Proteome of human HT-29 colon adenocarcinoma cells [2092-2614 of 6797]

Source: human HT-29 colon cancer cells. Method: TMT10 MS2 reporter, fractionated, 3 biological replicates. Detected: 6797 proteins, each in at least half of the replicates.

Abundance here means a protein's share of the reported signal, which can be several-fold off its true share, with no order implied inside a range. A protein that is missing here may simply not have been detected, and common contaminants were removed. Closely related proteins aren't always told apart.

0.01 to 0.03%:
- AACS
- AARSD1
- ABCB7
- ABCC1
- ABHD11
- ACP1
- ACTR1A
- ACTR5
- AFF4
- AFG2A
- AFTPH
- AGMAT
- AK3
- AKAP1
- AKAP8
- AKT1S1
- ALDH1B1
- ALDH7A1
- ALG5
- ALKBH5
- ALMS1
- AMFR
- AMPD2
- ANXA10
- AP1B1
- AP2A2
- APIP
- APPL1
- APRT
- AQR
- ARAP1
- ARHGAP12
- ARHGEF12
- ARHGEF18
- ARHGEF28
- ARID4B
- ARIH1
- ARMC6
- ARPC1B
- ARPC4
- ASAP1
- ASMTL
- ATF2
- ATF7IP
- ATP13A1
- ATP2C1
- ATP5F1D
- AUP1
- AVEN
- BAG5
- BAX
- BCL9L
- BGN
- BRAP
- BROX
- BSG
- BTAF1
- BUD13
- C17orf75
- C8orf33
- C9orf78
- CA9
- CABIN1
- CACTIN
- CALML4
- CAMSAP1
- CAMSAP2
- CAPNS1
- CAPZA2
- CASK
- CASP4
- CBFB
- CBX5
- CCDC137
- CCDC22
- CCDC50
- CCDC91
- CCNT1
- CCS
- CCZ1/CCZ1B
- CD2BP2
- CD59
- CD63
- CDC27
- CDK13
- CDYL
- CEP170B
- CEP43
- CEP85
- CFDP1
- CHAF1B
- CHDH
- CHEK1
- CHERP
- CHP1
- CHTOP
- CIRBP
- CKAP2
- CLPTM1
- CMBL
- COPE
- COX6B1
- CREBBP
- CRK
- CSNK1G1/CSNK1G3
- CSNK2A1/CSNK2A3
- CSTF3
- CTCF
- CTDSPL2
- CTSA
- CWC25
- CXADR
- DAP3
- DBR1
- DDAH2
- DDX47
- DENND4C
- DERL1
- DHCR24
- DHRS4
- DHX33
- DIP2B
- DIS3L2
- DLST
- DNAAF5
- DNAJC21
- DNM1
- DOCK7
- DPCD
- DPP9
- DPYSL5
- DRG1
- DTL
- DTX3L
- DYNC1LI1
- ECHDC1
- EDC3
- EGLN1
- EHBP1
- EHMT2
- EIF2B4
- EML3
- ENAH
- ENDOD1
- ENSA
- EPHX1
- ERLIN2
- ERMP1
- ERO1A
- EXOC2
- EZH2
- FAH
- FAHD1
- FAM111A
- FAM114A2
- FAM76B
- FARSA
- FCHO2
- FDX1
- FGD4
- FHOD1
- FKBP2
- FKBP8
- G3BP2
- GADD45GIP1
- GATAD2B
- GDI1
- GHITM
- GIPC2
- GIT1
- GLUL
- GNG5
- GNL1
- GOLIM4
- GOLPH3L
- GPRC5A
- GPT2
- GRHL2
- GRWD1
- GSK3B
- GUK1
- H1-2
- H2AC18/H2AC20
- H2AC21
- H2AZ2/H2AZ1
- H2BC11
- HMG20A
- HMGB3
- HMGN4
- HRAS
- HSPBP1
- IDH3B
- IDI1
- IFT74
- IGSF3
- IMPA2
- INPP5D
- INPP5F
- IPO7
- IQGAP2
- IRGQ
- IST1
- ITGA3
- KDM1A
- KDM3A
- KDM5C
- KIAA1671
- KIF3A
- KIN
- KNTC1
- KPNA1
- KPNA4
- KPNA6
- LAMP2
- LDLR
- LENG8
- LSM12
- LTV1
- LUC7L
- MAGED1
- MANF
- MAP2K2
- MAP3K20
- MAP3K4
- MAT2B
- MBNL2
- MCCC2
- MCMBP
- MCTS1/MCTS2
- MECP2
- MED12
- MIA2
- MIB1
- MIS18A
- MIX23
- MLEC
- MORF4L1
- MPHOSPH8
- MRGBP
- MRM3
- MRPL17
- MRPL37
- MRPL38
- MRPL43
- MRPL44
- MRPL49
- MRPL53
- MRPL58
- MRPS18A
- MRPS30
- MRPS31
- MRPS35
- MTCL1
- MTHFS
- MTIF2
- MUC13
- MYDGF
- NAA35
- NAP1L1
- NARS2
- NBAS
- NCAPG2
- NCBP1
- NCEH1
- NCOA4
- NDUFA2
- NDUFAF4
- NDUFB10
- NDUFB9
- NDUFV1
- NECAP2
- NEDD4L
- NELFCD
- NELFE
- NF2
- NFRKB
- NHSL1
- NIFK
- NLE1
- NMD3
- NMI
- NOB1
- NOC3L
- NOL7
- NOSIP
- NOTCH2
- NPAT
- NQO2
- NSD1
- NSMCE2
- NSMCE3
- NT5C2
- NUDCD2
- NUDT21
- NUP188
- NUP37
- NUP54
- NUP85
- OAS3
- OCIAD2
- OPTN
- ORC3
- OSBPL2
- OSBPL3
- OSBPL9
- OSTF1
- OTULIN
- OXSR1
- PABPN1
- PAFAH1B1
- PAFAH1B2
- PAFAH1B3
- PAK4
- PARG
- PATJ
- PCBP1
- PCCA
- PCDH1
- PCID2
- PEBP1
- PELO
- PFKL
- PHPT1
- PIK3R4
- PIN1
- PIP4K2B
- PITPNB
- PKN2
- PLA2G4A
- PLD1
- PLEKHO2
- PLIN4
- PLRG1
- PLXNA1
- PM20D2
- PNISR
- POLR3B
- POM121
- PPIH
- PPP2R1B
- PPP4R1
- PRDX5
- PRDX6
- PREPL
- PRMT1
- PRMT5
- PRP4K
- PRPF38B
- PSMA5
- PSMD8
- PSMD9
- PSPH
- PTDSS1
- PTPRF
- PTRHD1
- PUM2
- PWP2
- PWWP2A
- RAB11FIP1
- RAB13
- RAB14
- RAB18
- RAB5C
- RALA
- RALB
- RAP1B/RAP1BL
- RAPGEF6
- RARS2
- RBBP7
- RBM15
- RBMS2
- RCC1
- RCN1
- RDH10
- REPS1
- RFC4
- RIOX2
- RIPK1
- RPF2
- RPIA
- RPL21
- RPL36
- RPL37A
- RPP30
- RRAS2
- RRP15
- RRP36
- RRP8
- RSRC2
- S100A13
- SAMD9
- SAMHD1
- SAR1A
- SARG
- SARS2
- SBNO1
- SEC11A
- SEC24B
- SELENOS
- SEPTIN8
- SETD2
- SF3B6
- SFSWAP
- SHMT1
- SKIC2
- SLC25A1
- SLC39A7
- SMAP1
- SMARCA1
- SMARCAD1
- SMG7
- SMNDC1
- SNAP23
- SNRPN
- SNTB1
- SNUPN
- SNX3
- SNX4
- SORT1
- SPECC1
- SPECC1L
- SRBD1
- SRFBP1
- SRI
- SRM
- SRPK2
- SRPRB
- SRSF5
- STAG1
- STAM2
- STIM2
- STK26
- STK38
- STK38L
- STOML2
- STRBP
- STRN
- STT3A
- STX12
- STXBP1
- SUGP1
- SUMO2
- SVIL
- SYF2
- SYTL2
- TAF1/TAF1L
- TAF4
- TAF6
- TAF6L
- TAOK2
- TASOR2
- TBCC
- TBCD
- TECR
- THAP12
- THNSL1
- THOC7
- TIMM13
- TINAGL1
- TLE1
- TLK1
- TM9SF1
- TM9SF3
- TM9SF4
- TMED10
- TMED9
- TMEM109
- TMEM209
- TMEM87A
- TMSB10
- TMX3
- TNRC6B
- TONSL
- TOX4
- TP53BP2
- TPMT
- TRMT1
- TSC2
- TSG101
- TUBB3
- TWF1
- UBA52
- UBE2C
- UBR1
- UBR7
- UBXN4
- UBXN7
- UFD1
- UIMC1
- UQCC2
- URB2
- URI1
- USE1
- USP39
- UTP23
- UTP4
- VAMP8
- VCAN
- VPS11
- VPS18
- VPS29
- VPS45
- VPS4A
- VTA1
- WASH2P/WASH3P/WASH6P/…
- WDR75
- WFS1
- WIPF2
- WNK2
- XRCC4
- YARS2
- ZC3H7A
- ZC3H7B
- ZC3H8
- ZFAND6
- ZFP91
- ZFYVE19
- ZMAT2
- ZNF598
- ZNF800
- ZNFX1
- ZWINT
- ZZEF1